# PA5414, Uncharacterized protein, Pseudomonas aeruginosa

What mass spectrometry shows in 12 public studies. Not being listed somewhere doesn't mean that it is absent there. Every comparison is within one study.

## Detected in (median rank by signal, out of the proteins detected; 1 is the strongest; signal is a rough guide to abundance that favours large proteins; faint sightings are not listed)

* cultured cells (Pseudomonas aeruginosa with Pseudomonas phage WCHPA-P1) [no. 980 of 3400 (1 study)]
* cultured cells [no. 900 of 2800 (9 studies, middle half 650 to 1200)]
* cultured cells (Pseudomonas aeruginosa with Pseudomonas phage phiKZ) [no. 1200 of 3000 (2 studies)]
* intracellular in epithelial cells (Pseudomonas aeruginosa with Homo sapiens) [no. 1500 of 4200 (1 study)]

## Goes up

* carbenicillin (4 h) vs untreated 4 h control [Pseudomonas aeruginosa clinical isolate LESB58 grown in cation-adjusted Mueller-Hinton broth]: 2-fold (n=4)
* oxaborole-resistant mutant 5 vs wild type [Pseudomonas aeruginosa cultured in LB medium to early stationary phase]: 2.7-fold (n=4)
* oxaborole-resistant mutant 7 vs wild type [Pseudomonas aeruginosa cultured in LB medium to early stationary phase]: 2-fold (n=4)
* oxaborole-resistant mutant 10 vs wild type [Pseudomonas aeruginosa cultured in LB medium to early stationary phase]: 2.2-fold (n=4)
* oxaborole-resistant mutant 11 vs wild type [Pseudomonas aeruginosa cultured in LB medium to early stationary phase]: 3.3-fold (n=4)